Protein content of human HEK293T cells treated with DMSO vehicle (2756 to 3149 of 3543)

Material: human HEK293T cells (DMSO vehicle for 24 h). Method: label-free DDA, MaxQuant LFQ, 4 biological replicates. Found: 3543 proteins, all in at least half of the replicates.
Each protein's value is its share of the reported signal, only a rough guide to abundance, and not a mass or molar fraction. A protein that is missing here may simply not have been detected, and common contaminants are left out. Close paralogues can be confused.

Rank,Gene,Name,Share (ppm),Found in
2756,VPS26B,Vacuolar protein sorting-associated protein 26B,14,3/4
2757,RYBP,RING1 and YY1-binding protein,14,4/4
2758,CMAS,N-acylneuraminate cytidylyltransferase,14,4/4
2759,FECH,"Ferrochelatase, mitochondrial",14,4/4
2760,HPF1,Histone PARylation factor 1,14,4/4
2761,OSBPL11,Oxysterol-binding protein-related protein 11,14,4/4
2762,GLMN,Glomulin,14,4/4
2763,RMDN1,Regulator of microtubule dynamics protein 1,14,4/4
2764,MDN1,Midasin,14,4/4
2765,GTPBP10,GTP-binding protein 10,14,4/4
2766,NCBP3,Nuclear cap-binding protein subunit 3,14,4/4
2767,MKRN2,E3 ubiquitin-protein ligase makorin-2,14,4/4
2768,DAG1,Dystroglycan 1,14,4/4
2769,IPO8,Importin-8,14,4/4
2770,NOL10,Nucleolar protein 10,14,4/4
2771,NDUFS5,NADH dehydrogenase [ubiquinone] iron-sulfur protein 5,14,4/4
2772,PPHLN1,Periphilin-1,14,3/4
2773,METTL16,RNA N(6)-adenosine-methyltransferase METTL16,14,4/4
2774,IKBIP,Inhibitor of nuclear factor kappa-B kinase-interacting protein,14,3/4
2775,SGPL1,Sphingosine-1-phosphate lyase 1,14,3/4
2776,RGPD3/RGPD4/RGPD1/…,RanBP2-like and GRIP domain-containing protein 3,14,3/4
2777,MRPL4,Large ribosomal subunit protein uL4m,14,4/4
2778,USP28,Ubiquitin carboxyl-terminal hydrolase 28,14,4/4
2779,TOMM5,Mitochondrial import receptor subunit TOM5 homolog,14,4/4
2780,MRPL3,Large ribosomal subunit protein uL3m,14,4/4
2781,ZNF346,Zinc finger protein 346,14,4/4
2782,DBT,"Lipoamide acyltransferase component of branched-chain alpha-keto acid dehydrogenase complex, mitochondrial",14,4/4
2783,OSTF1,Osteoclast-stimulating factor 1,14,4/4
2784,PLCB3,"1-phosphatidylinositol 4,5-bisphosphate phosphodiesterase beta-3",14,3/4
2785,DNAJC11,DnaJ homolog subfamily C member 11,14,4/4
2786,MED20,Mediator of RNA polymerase II transcription subunit 20,14,4/4
2787,EAPP,E2F-associated phosphoprotein,14,3/4
2788,DDX52,Probable ATP-dependent RNA helicase DDX52,14,4/4
2789,CRTAP,Cartilage-associated protein,14,4/4
2790,PPIL2,RING-type E3 ubiquitin-protein ligase PPIL2,14,3/4
2791,NUP42,Nucleoporin NUP42,13,4/4
2792,STIM1,Stromal interaction molecule 1,13,4/4
2793,TATDN1,Deoxyribonuclease TATDN1,13,3/4
2794,UIMC1,BRCA1-A complex subunit RAP80,13,4/4
2795,ASRGL1,Isoaspartyl peptidase/L-asparaginase,13,4/4
2796,POGLUT3,Protein O-glucosyltransferase 3,13,3/4
2797,CPVL,Probable serine carboxypeptidase CPVL,13,4/4
2798,BCAP29,B-cell receptor-associated protein 29,13,4/4
2799,PSMG3,Proteasome assembly chaperone 3,13,4/4
2800,IRAK1,Interleukin-1 receptor-associated kinase 1,13,4/4
2801,CUEDC2,CUE domain-containing protein 2,13,4/4
2802,NCAM1,Neural cell adhesion molecule 1,13,4/4
2803,GLRX5,"Glutaredoxin-related protein 5, mitochondrial",13,4/4
2804,NIP7,60S ribosome subunit biogenesis protein NIP7 homolog,13,4/4
2805,ILVBL,2-hydroxyacyl-CoA lyase 2,13,4/4
2806,SFSWAP,"Splicing factor, suppressor of white-apricot homolog",13,4/4
2807,SLX9,Ribosome biogenesis protein SLX9 homolog,13,3/4
2808,VPS45,Vacuolar protein sorting-associated protein 45,13,4/4
2809,RIOX2,Ribosomal oxygenase 2,13,4/4
2810,ACOX1,Peroxisomal acyl-coenzyme A oxidase 1,13,4/4
2811,TXNDC9,Thioredoxin domain-containing protein 9,13,4/4
2812,PXN,Paxillin,13,4/4
2813,CHM,Rab proteins geranylgeranyltransferase component A 1,13,4/4
2814,LEMD3,Inner nuclear membrane protein Man1,13,4/4
2815,RIOK2,Serine/threonine-protein kinase RIO2,13,4/4
2816,H2AX,Histone H2AX,13,4/4
2817,SLC7A5,Large neutral amino acids transporter small subunit 1,13,3/4
2818,EMC4,ER membrane protein complex subunit 4,13,4/4
2819,MPP2,MAGUK p55 subfamily member 2,13,4/4
2820,PAIP1,Polyadenylate-binding protein-interacting protein 1,13,4/4
2821,NME3,Nucleoside diphosphate kinase 3,13,3/4
2822,POLR3A,DNA-directed RNA polymerase III subunit RPC1,13,4/4
2823,BORCS7,BLOC-1-related complex subunit 7,13,4/4
2824,CDK9,Cyclin-dependent kinase 9,13,3/4
2825,SPIN1,Spindlin-1,13,4/4
2826,ATP5MF,"ATP synthase F(0) complex subunit f, mitochondrial",13,4/4
2827,YPEL5,Protein yippee-like 5,13,4/4
2828,EYA3,Protein phosphatase EYA3,13,4/4
2829,ORC4,Origin recognition complex subunit 4,13,4/4
2830,TBC1D4,TBC1 domain family member 4,13,4/4
2831,THTPA,Thiamine-triphosphatase,13,4/4
2832,EP400,E1A-binding protein p400,13,4/4
2833,MED22,Mediator of RNA polymerase II transcription subunit 22,13,3/4
2834,DUSP9,Dual specificity protein phosphatase 9,12,4/4
2835,SESN2,Sestrin-2,12,3/4
2836,PPCS,Phosphopantothenate--cysteine ligase,12,4/4
2837,MGA,MAX gene-associated protein,12,4/4
2838,USP36,Ubiquitin carboxyl-terminal hydrolase 36,12,4/4
2839,GLE1,mRNA export factor GLE1,12,4/4
2840,POU2F1,"POU domain, class 2, transcription factor 1",12,3/4
2841,FNBP1L,Formin-binding protein 1-like,12,4/4
2842,GGH,Gamma-glutamyl hydrolase,12,4/4
2843,SMAD5/SMAD1,Mothers against decapentaplegic homolog 5,12,4/4
2844,ATAD2,ATPase family AAA domain-containing protein 2,12,4/4
2845,AAK1,AP2-associated protein kinase 1,12,4/4
2846,KLC4,Kinesin light chain 4,12,4/4
2847,METTL2B,tRNA N(3)-cytidine methyltransferase METTL2B,12,4/4
2848,METTL14,N(6)-adenosine-methyltransferase non-catalytic subunit METTL14,12,3/4
2849,NAPG,Gamma-soluble NSF attachment protein,12,4/4
2850,APBB1,Amyloid beta precursor protein binding family B member 1,12,4/4
2851,RABEP1,Rab GTPase-binding effector protein 1,12,3/4
2852,MRPL50,Large ribosomal subunit protein mL50,12,3/4
2853,IFIT5,Interferon-induced protein with tetratricopeptide repeats 5,12,4/4
2854,DICER1,Endoribonuclease Dicer,12,3/4
2855,TAB1,TGF-beta-activated kinase 1 and MAP3K7-binding protein 1,12,3/4
2856,TRMT61A,tRNA (adenine(58)-N(1))-methyltransferase catalytic subunit TRMT61A,12,4/4
2857,CNOT11,CCR4-NOT transcription complex subunit 11,12,4/4
2858,SCLY,Selenocysteine lyase,12,4/4
2859,ELOA,Elongin-A,12,4/4
2860,HAUS8,HAUS augmin-like complex subunit 8,12,3/4
2861,RRP7A,Ribosomal RNA-processing protein 7 homolog A,12,4/4
2862,MYCBP2,E3 ubiquitin-protein ligase MYCBP2,12,2/4
2863,RRP36,Ribosomal RNA processing protein 36 homolog,12,4/4
2864,MAPK14,Mitogen-activated protein kinase 14,12,4/4
2865,GTF3C3,General transcription factor 3C polypeptide 3,12,4/4
2866,ATP6AP2,Renin receptor,12,3/4
2867,SEC24D,Protein transport protein Sec24D,12,4/4
2868,BLOC1S2,Biogenesis of lysosome-related organelles complex 1 subunit 2,12,3/4
2869,POLR3F,DNA-directed RNA polymerase III subunit RPC6,12,4/4
2870,RAB11FIP1,Rab11 family-interacting protein 1,12,3/4
2871,AIDA,"Axin interactor, dorsalization-associated protein",12,4/4
2872,RPS6KB1,Ribosomal protein S6 kinase beta-1,12,2/4
2873,BOLA3,BolA-like protein 3,12,4/4
2874,CASP3,Caspase-3,12,2/4
2875,UBE2G1,Ubiquitin-conjugating enzyme E2 G1,12,4/4
2876,MAK16,Protein MAK16 homolog,12,4/4
2877,DAXX,Death domain-associated protein 6,12,3/4
2878,CD81,CD81 antigen,12,4/4
2879,COX20,"Cytochrome c oxidase assembly protein COX20, mitochondrial",12,4/4
2880,SGTB,Small glutamine-rich tetratricopeptide repeat-containing protein beta,12,4/4
2881,PPIE,Peptidyl-prolyl cis-trans isomerase E,12,4/4
2882,DCTD,Deoxycytidylate deaminase,12,4/4
2883,CTSA,Lysosomal protective protein,12,4/4
2884,PDRG1,p53 and DNA damage-regulated protein 1,12,3/4
2885,PCYT1A,Choline-phosphate cytidylyltransferase A,12,3/4
2886,NOM1,Nucleolar MIF4G domain-containing protein 1,12,4/4
2887,GALM,Galactose mutarotase,12,4/4
2888,ACOT9,"Acyl-coenzyme A thioesterase 9, mitochondrial",12,4/4
2889,TSPYL1,Testis-specific Y-encoded-like protein 1,12,4/4
2890,RAB18,Ras-related protein Rab-18,12,4/4
2891,ADPRS,ADP-ribosylhydrolase ARH3,11,4/4
2892,MRPL23,Large ribosomal subunit protein uL23m,11,4/4
2893,HECTD3,E3 ubiquitin-protein ligase HECTD3,11,4/4
2894,FYCO1,FYVE and coiled-coil domain-containing protein 1,11,2/4
2895,GNAI1,Guanine nucleotide-binding protein G(i) subunit alpha-1,11,4/4
2896,STRN,Striatin,11,4/4
2897,GTF3C2,General transcription factor 3C polypeptide 2,11,4/4
2898,JMJD6,Bifunctional arginine demethylase and lysyl-hydroxylase JMJD6,11,4/4
2899,RIC8A,Chaperone Ric-8A,11,3/4
2900,CAMK1,Calcium/calmodulin-dependent protein kinase type 1,11,4/4
2901,WASL,Actin nucleation-promoting factor WASL,11,3/4
2902,TBC1D10B,TBC1 domain family member 10B,11,4/4
2903,SNF8,Vacuolar-sorting protein SNF8,11,4/4
2904,EIF4E2,Eukaryotic translation initiation factor 4E type 2,11,3/4
2905,MRPL20,Large ribosomal subunit protein bL20m,11,4/4
2906,ATG5,Autophagy protein 5,11,3/4
2907,PCDH10,Protocadherin-10,11,3/4
2908,SETD7,Histone-lysine N-methyltransferase SETD7,11,4/4
2909,ERAL1,"GTPase Era, mitochondrial",11,4/4
2910,DOHH,Deoxyhypusine hydroxylase,11,4/4
2911,NCAPD3,Condensin-2 complex subunit D3,11,3/4
2912,NFYC,Nuclear transcription factor Y subunit gamma,11,4/4
2913,DHX8,ATP-dependent RNA helicase DHX8,11,4/4
2914,ATL2,Atlastin-2,11,4/4
2915,WDR76,WD repeat-containing protein 76,11,4/4
2916,PPP6R1,Serine/threonine-protein phosphatase 6 regulatory subunit 1,11,4/4
2917,RBM7,RNA-binding protein 7,11,4/4
2918,PDS5B,Sister chromatid cohesion protein PDS5 homolog B,11,4/4
2919,COMMD3,COMM domain-containing protein 3,11,4/4
2920,GNAI2,Guanine nucleotide-binding protein G(i) subunit alpha-2,11,4/4
2921,POLR3D,DNA-directed RNA polymerase III subunit RPC4,11,4/4
2922,APIP,Methylthioribulose-1-phosphate dehydratase,11,4/4
2923,LRWD1,Leucine-rich repeat and WD repeat-containing protein 1,11,4/4
2924,EXOC7,Exocyst complex component 7,11,4/4
2925,DPCD,Protein DPCD,11,3/4
2926,ANXA1,Annexin A1,11,4/4
2927,NEK7,Serine/threonine-protein kinase Nek7,11,4/4
2928,SIRT2,NAD-dependent protein deacetylase sirtuin-2,11,4/4
2929,C19orf25,UPF0449 protein C19orf25,11,4/4
2930,PHACTR4,Phosphatase and actin regulator 4,11,4/4
2931,TSC2,Tuberin,11,4/4
2932,MRPS5,Small ribosomal subunit protein uS5m,11,2/4
2933,SAR1B,Small COPII coat GTPase SAR1B,11,3/4
2934,CCNA2,Cyclin-A2,11,4/4
2935,TMED7,Transmembrane emp24 domain-containing protein 7,11,4/4
2936,PPP4C,Serine/threonine-protein phosphatase 4 catalytic subunit,11,4/4
2937,YIPF5,Protein YIPF5,11,3/4
2938,PDCL3,Phosducin-like protein 3,11,2/4
2939,MAGED4,Melanoma-associated antigen D4,11,3/4
2940,GEMIN7,Gem-associated protein 7,11,4/4
2941,SMPD4,Sphingomyelin phosphodiesterase 4,10,4/4
2942,OSBPL8,Oxysterol-binding protein-related protein 8,10,3/4
2943,MLST8,Target of rapamycin complex subunit LST8,10,4/4
2944,RAF1,RAF proto-oncogene serine/threonine-protein kinase,10,4/4
2945,FAM107B,Protein FAM107B,10,3/4
2946,YY1,Transcriptional repressor protein YY1,10,2/4
2947,COQ9,"Ubiquinone biosynthesis protein COQ9, mitochondrial",10,4/4
2948,PPP1R9B,Neurabin-2,10,4/4
2949,NAA35,"N-alpha-acetyltransferase 35, NatC auxiliary subunit",10,4/4
2950,GAK,Cyclin-G-associated kinase,10,4/4
2951,SAMD4B,Protein Smaug homolog 2,10,4/4
2952,ALDH1L2,Mitochondrial 10-formyltetrahydrofolate dehydrogenase,10,4/4
2953,CAMK2G/CAMK2B,Calcium/calmodulin-dependent protein kinase type II subunit gamma,10,4/4
2954,NCK1,SH2/SH3 adapter protein NCK1,10,3/4
2955,KIF14,Kinesin-like protein KIF14,10,4/4
2956,TBCD,Tubulin-specific chaperone D,10,4/4
2957,NBN,Nibrin,10,4/4
2958,STXBP3,Syntaxin-binding protein 3,10,4/4
2959,PPWD1,Peptidylprolyl isomerase domain and WD repeat-containing protein 1,10,4/4
2960,HIP1R,Huntingtin-interacting protein 1-related protein,10,4/4
2961,BCAT2,"Branched-chain-amino-acid aminotransferase, mitochondrial",10,4/4
2962,SUN1,SUN domain-containing protein 1,10,3/4
2963,DDX51,ATP-dependent RNA helicase DDX51,10,4/4
2964,SUGP1,SURP and G-patch domain-containing protein 1,10,4/4
2965,BIRC6,Dual E2 ubiquitin-conjugating enzyme/E3 ubiquitin-protein ligase BIRC6,10,4/4
2966,C8orf82,UPF0598 protein C8orf82,10,3/4
2967,PARD3,Partitioning defective 3 homolog,10,4/4
2968,SMARCC2,SWI/SNF complex subunit SMARCC2,10,4/4
2969,CDH2,Cadherin-2,10,4/4
2970,HMCES,Abasic site processing protein HMCES,10,3/4
2971,KTI12,Protein KTI12 homolog,10,4/4
2972,PCF11,Pre-mRNA cleavage complex 2 protein Pcf11,10,3/4
2973,RNASEH2C,Ribonuclease H2 subunit C,10,4/4
2974,RSF1,Remodeling and spacing factor 1,10,4/4
2975,RPP25,Ribonuclease P protein subunit p25,10,3/4
2976,MRPS17,Small ribosomal subunit protein uS17m,9.9,4/4
2977,LMAN2,Vesicular integral-membrane protein VIP36,9.9,2/4
2978,STX4,Syntaxin-4,9.9,4/4
2979,TAF9B,Transcription initiation factor TFIID subunit 9B,9.9,4/4
2980,RPP14,Ribonuclease P protein subunit p14,9.9,3/4
2981,NUP160,Nuclear pore complex protein Nup160,9.8,4/4
2982,VPS33B,Vacuolar protein sorting-associated protein 33B,9.8,4/4
2983,SCCPDH,Saccharopine dehydrogenase-like oxidoreductase,9.8,4/4
2984,MAP3K7,Mitogen-activated protein kinase kinase kinase 7,9.8,4/4
2985,ARHGEF12,Rho guanine nucleotide exchange factor 12,9.7,3/4
2986,DPYSL4,Dihydropyrimidinase-related protein 4,9.7,4/4
2987,UTRN,Utrophin,9.7,4/4
2988,LIN28B,Protein lin-28 homolog B,9.7,4/4
2989,LSG1,Large subunit GTPase 1 homolog,9.7,4/4
2990,QTRT2,Queuine tRNA-ribosyltransferase accessory subunit 2,9.7,2/4
2991,GPX8,Probable glutathione peroxidase 8,9.7,4/4
2992,GNL3L,Guanine nucleotide-binding protein-like 3-like protein,9.7,4/4
2993,NUDT1,Oxidized purine nucleoside triphosphate hydrolase,9.7,2/4
2994,TASOR,Protein TASOR,9.6,3/4
2995,MVB12A,Multivesicular body subunit 12A,9.6,4/4
2996,PDPK1,3-phosphoinositide-dependent protein kinase 1,9.6,4/4
2997,RDH14,Retinol dehydrogenase 14,9.6,2/4
2998,SNX4,Sorting nexin-4,9.6,4/4
2999,SLC25A12,"Electrogenic aspartate/glutamate antiporter SLC25A12, mitochondrial",9.6,3/4
3000,PPFIBP1,Liprin-beta-1,9.5,4/4
3001,QRSL1,"Glutamyl-tRNA(Gln) amidotransferase subunit A, mitochondrial",9.5,4/4
3002,UNG,Uracil-DNA glycosylase,9.5,4/4
3003,ATRX,Transcriptional regulator ATRX,9.5,4/4
3004,SSNA1,Microtubule nucleation factor SSNA1,9.5,3/4
3005,TMEM214,Transmembrane protein 214,9.5,3/4
3006,UTP6,U3 small nucleolar RNA-associated protein 6 homolog,9.5,4/4
3007,L1RE1,LINE-1 retrotransposable element ORF1 protein,9.5,4/4
3008,GSPT2,Eukaryotic peptide chain release factor GTP-binding subunit ERF3B,9.5,2/4
3009,MAPRE3,Microtubule-associated protein RP/EB family member 3,9.5,4/4
3010,TCAF1,TRPM8 channel-associated factor 1,9.5,3/4
3011,PTK2,Focal adhesion kinase 1,9.5,3/4
3012,CMC1,COX assembly mitochondrial protein homolog,9.5,2/4
3013,ARID3B,AT-rich interactive domain-containing protein 3B,9.4,4/4
3014,SLMAP,Sarcolemmal membrane-associated protein,9.4,3/4
3015,GOLIM4,Golgi integral membrane protein 4,9.4,3/4
3016,WASHC3,WASH complex subunit 3,9.4,3/4
3017,ZFP91,E3 ubiquitin-protein ligase ZFP91,9.4,4/4
3018,USP22,Ubiquitin carboxyl-terminal hydrolase 22,9.4,3/4
3019,MRPL32,Large ribosomal subunit protein bL32m,9.4,4/4
3020,ORC3,Origin recognition complex subunit 3,9.3,4/4
3021,TIMM8B,Mitochondrial import inner membrane translocase subunit Tim8 B,9.3,2/4
3022,UTP20,Small subunit processome component 20 homolog,9.3,3/4
3023,SENP3,Sentrin-specific protease 3,9.3,4/4
3024,PMF1,Polyamine-modulated factor 1,9.3,4/4
3025,POLR3B,DNA-directed RNA polymerase III subunit RPC2,9.3,4/4
3026,GLTP,Glycolipid transfer protein,9.2,3/4
3027,TOE1,Target of EGR1 protein 1,9.2,4/4
3028,PANK4,4'-phosphopantetheine phosphatase,9.2,4/4
3029,CNOT3,CCR4-NOT transcription complex subunit 3,9.2,4/4
3030,NDUFB8,"NADH dehydrogenase [ubiquinone] 1 beta subcomplex subunit 8, mitochondrial",9.2,3/4
3031,DUS1L,tRNA-dihydrouridine(16/17) synthase [NAD(P)(+)]-like,9.2,4/4
3032,WDFY1,WD repeat and FYVE domain-containing protein 1,9.2,2/4
3033,UNC119B,Protein unc-119 homolog B,9.2,4/4
3034,SLC12A2,Solute carrier family 12 member 2,9.2,3/4
3035,MVK,Mevalonate kinase,9.1,4/4
3036,DTNBP1,Dysbindin,9.1,2/4
3037,AAAS,Aladin,9.1,4/4
3038,RBM15B,Putative RNA-binding protein 15B,9.1,3/4
3039,NACC1,Nucleus accumbens-associated protein 1,9.1,4/4
3040,CAP2,Adenylyl cyclase-associated protein 2,9.1,4/4
3041,PHC2,Polyhomeotic-like protein 2,9.1,4/4
3042,UHRF2,E3 ubiquitin-protein ligase UHRF2,9.1,2/4
3043,CLEC3B,Tetranectin,9.1,3/4
3044,TXN2,"Thioredoxin, mitochondrial",9.1,4/4
3045,USP33,Ubiquitin carboxyl-terminal hydrolase 33,9.1,3/4
3046,LRCH2,Leucine-rich repeat and calponin homology domain-containing protein 2,9.1,4/4
3047,PUM3,Pumilio homolog 3,9,4/4
3048,PIK3R4,Phosphoinositide 3-kinase regulatory subunit 4,9,3/4
3049,NEK1,Serine/threonine-protein kinase Nek1,9,4/4
3050,XYLB,Xylulose kinase,9,4/4
3051,ZC3H7A,Zinc finger CCCH domain-containing protein 7A,9,3/4
3052,DPH5,Diphthine methyl ester synthase,9,3/4
3053,CASP6,Caspase-6,8.9,4/4
3054,CHRAC1,Chromatin accessibility complex protein 1,8.9,4/4
3055,PDCD6,Programmed cell death protein 6,8.9,4/4
3056,ARMT1,Damage-control phosphatase ARMT1,8.9,4/4
3057,HACD3,Very-long-chain (3R)-3-hydroxyacyl-CoA dehydratase 3,8.9,3/4
3058,ATE1,Arginyl-tRNA--protein transferase 1,8.9,4/4
3059,SCRN3,Secernin-3,8.9,3/4
3060,COQ6,"Ubiquinone biosynthesis monooxygenase COQ6, mitochondrial",8.8,3/4
3061,SPDL1,Protein Spindly,8.8,4/4
3062,TNRC6B,Trinucleotide repeat-containing gene 6B protein,8.8,3/4
3063,SMG8,Nonsense-mediated mRNA decay factor SMG8,8.8,4/4
3064,GCA,Grancalcin,8.8,4/4
3065,RNMT,mRNA cap guanine-N(7) methyltransferase,8.8,4/4
3066,MRPS11,Small ribosomal subunit protein uS11m,8.8,3/4
3067,DNPEP,Aspartyl aminopeptidase,8.8,4/4
3068,SHOC2,Leucine-rich repeat protein SHOC-2,8.8,4/4
3069,HTRA2,"Serine protease HTRA2, mitochondrial",8.8,4/4
3070,VAMP2,Vesicle-associated membrane protein 2,8.8,4/4
3071,LCMT1,Leucine carboxyl methyltransferase 1,8.7,3/4
3072,TBC1D9B,TBC1 domain family member 9B,8.7,4/4
3073,ACACA,Acetyl-CoA carboxylase 1,8.7,3/4
3074,C2orf49,Ashwin,8.7,3/4
3075,VPS25,Vacuolar protein-sorting-associated protein 25,8.7,4/4
3076,RABGAP1L,Rab GTPase-activating protein 1-like,8.7,4/4
3077,SPTBN2,"Spectrin beta chain, non-erythrocytic 2",8.7,3/4
3078,NSUN5,28S rRNA (cytosine-C(5))-methyltransferase,8.7,4/4
3079,PRRC1,Protein PRRC1,8.7,2/4
3080,MLF2,Myeloid leukemia factor 2,8.6,3/4
3081,SEPTIN10,Septin-10,8.6,4/4
3082,RCC1L,RCC1-like G exchanging factor-like protein,8.6,4/4
3083,SMC5,Structural maintenance of chromosomes protein 5,8.6,3/4
3084,TTC5,Tetratricopeptide repeat protein 5,8.6,3/4
3085,UBXN6,UBX domain-containing protein 6,8.6,4/4
3086,ANKHD1,Ankyrin repeat and KH domain-containing protein 1,8.5,4/4
3087,FNBP4,Formin-binding protein 4,8.5,4/4
3088,EXOC1,Exocyst complex component 1,8.5,4/4
3089,FYTTD1,UAP56-interacting factor,8.5,4/4
3090,YARS2,"Tyrosine--tRNA ligase, mitochondrial",8.5,4/4
3091,TRMT5,tRNA (guanine(37)-N(1))-methyltransferase,8.4,4/4
3092,TAF8,Transcription initiation factor TFIID subunit 8,8.4,4/4
3093,BOLA1,BolA-like protein 1,8.4,4/4
3094,SAP30,Histone deacetylase complex subunit SAP30,8.4,3/4
3095,CCDC93,Coiled-coil domain-containing protein 93,8.4,3/4
3096,POLE4,DNA polymerase epsilon subunit 4,8.4,4/4
3097,SEH1L,Nucleoporin SEH1,8.4,4/4
3098,SERPINB1,Leukocyte elastase inhibitor,8.4,4/4
3099,WASH6P/WASHC1/WASH4P,WAS protein family homolog 6,8.4,3/4
3100,DLG1,Disks large homolog 1,8.3,4/4
3101,POMP,Proteasome maturation protein,8.3,3/4
3102,CCDC117,Coiled-coil domain-containing protein 117,8.3,2/4
3103,ADPGK,ADP-dependent glucokinase,8.3,4/4
3104,SPAST,Spastin,8.3,4/4
3105,DDX49,Probable ATP-dependent RNA helicase DDX49,8.2,4/4
3106,COA4,"Cytochrome c oxidase assembly factor 4 homolog, mitochondrial",8.2,3/4
3107,GOLPH3L,Golgi phosphoprotein 3-like,8.2,4/4
3108,URI1,Unconventional prefoldin RPB5 interactor 1,8.2,3/4
3109,SNX18,Sorting nexin-18,8.2,4/4
3110,LARS2,"Leucine--tRNA ligase, mitochondrial",8.2,2/4
3111,CCDC59,Thyroid transcription factor 1-associated protein 26,8.1,4/4
3112,TBK1,Serine/threonine-protein kinase TBK1,8.1,3/4
3113,PHF10,PHD finger protein 10,8.1,4/4
3114,DCAF1,DDB1- and CUL4-associated factor 1,8.1,3/4
3115,PAAF1,Proteasomal ATPase-associated factor 1,8.1,4/4
3116,ARHGAP35,Rho GTPase-activating protein 35,8.1,4/4
3117,OVCA2,Esterase OVCA2,8.1,4/4
3118,INA,Alpha-internexin,8,3/4
3119,RABIF,Guanine nucleotide exchange factor MSS4,8,3/4
3120,PLBD2,Putative phospholipase B-like 2,8,4/4
3121,DPM1,Dolichol-phosphate mannosyltransferase subunit 1,8,3/4
3122,ARL6IP4,ADP-ribosylation factor-like protein 6-interacting protein 4,7.9,4/4
3123,ZNF622,Cytoplasmic 60S subunit biogenesis factor ZNF622,7.9,4/4
3124,RCOR1,REST corepressor 1,7.9,4/4
3125,ATG4B,Cysteine protease ATG4B,7.9,4/4
3126,RAPH1,Ras-associated and pleckstrin homology domains-containing protein 1,7.9,3/4
3127,ALDOC,Fructose-bisphosphate aldolase C,7.8,4/4
3128,NFKB1,Nuclear factor NF-kappa-B p105 subunit,7.8,4/4
3129,DIMT1,Dimethyladenosine transferase,7.8,3/4
3130,IFT25,Intraflagellar transport protein 25 homolog,7.8,3/4
3131,MAP2K7,Dual specificity mitogen-activated protein kinase kinase 7,7.8,4/4
3132,ESS2,Splicing factor ESS-2 homolog,7.7,4/4
3133,TMEM43,Transmembrane protein 43,7.7,4/4
3134,POP7,Ribonuclease P protein subunit p20,7.7,3/4
3135,MAGT1,Dolichyl-diphosphooligosaccharide--protein glycosyltransferase subunit MAGT1,7.7,3/4
3136,ENO2,Gamma-enolase,7.7,4/4
3137,RIPK1,Receptor-interacting serine/threonine-protein kinase 1,7.7,2/4
3138,PPP4R1,Serine/threonine-protein phosphatase 4 regulatory subunit 1,7.7,4/4
3139,TIMM23/TIMM23B,Mitochondrial import inner membrane translocase subunit Tim23,7.6,3/4
3140,DHRS7,Dehydrogenase/reductase SDR family member 7,7.6,3/4
3141,HIP1,Huntingtin-interacting protein 1,7.6,4/4
3142,CA8,Carbonic anhydrase-related protein,7.6,4/4
3143,DHX29,ATP-dependent RNA helicase DHX29,7.6,3/4
3144,MED8,Mediator of RNA polymerase II transcription subunit 8,7.6,3/4
3145,RNF138,E3 ubiquitin-protein ligase RNF138,7.5,3/4
3146,NADK2,"NAD kinase 2, mitochondrial",7.5,4/4
3147,NLN,"Neurolysin, mitochondrial",7.5,3/4
3148,NFX1,Transcriptional repressor NF-X1,7.5,3/4
3149,UTP4,U3 small nucleolar RNA-associated protein 4 homolog,7.4,4/4